# Proteins co-purifying with Strep/FLAG-tagged TTC30B versus control purifications in human HEK293T cells

TTC30B (IFT70B) is one of two nearly identical paralogues in the intraflagellar transport complex B, the machinery that carries proteins towards the ciliary tip. Strep/FLAG-tagged TTC30B was purified from HEK293T cells with Strep-Tactin. The bound proteins were compared with those from control purifications.

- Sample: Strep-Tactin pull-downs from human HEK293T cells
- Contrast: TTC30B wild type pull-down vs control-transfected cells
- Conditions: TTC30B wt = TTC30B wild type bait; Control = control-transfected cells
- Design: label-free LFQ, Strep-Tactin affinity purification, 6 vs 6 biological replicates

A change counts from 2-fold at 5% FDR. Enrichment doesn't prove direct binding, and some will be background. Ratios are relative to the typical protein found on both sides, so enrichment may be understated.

Of 1576 proteins tested, 23 were enriched.

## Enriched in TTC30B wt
gene name,factor,same direction in
IFT172,260×,6/6
IFT74,84×,6/6
IFT52,62×,6/6
IFT81,42×,6/6
IFT27,35×,6/6
IFT25,10×,6/6
ISOC1,2.5×,6/6
HSPB1,2.3×,6/6
MCM5,2.2×,6/6
MRTO4,2.2×,6/6
PRRC2B,2.2×,6/6
MCM7,2.1×,6/6
ERP29,2.1×,6/6
MCM2,2×,6/6

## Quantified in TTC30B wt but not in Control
symbol,replicates detected
IFT88,6/6
IFT56,6/6
IFT80,6/6
IFT22,6/6
IFT70B,6/6
IFT20,6/6
LGALS3,6/6
GMDS,5/6
SCLT1,6/6

Both core and peripheral IFT-B subunits are enriched, among them IFT172, IFT88, IFT81, IFT80, IFT74, IFT52 and IFT20. The distal appendage protein SCLT1 is found only with the bait. Several weaker hits, such as the MCM helicase subunits and HSPB1, are abundant cellular proteins and may be nonspecific binders.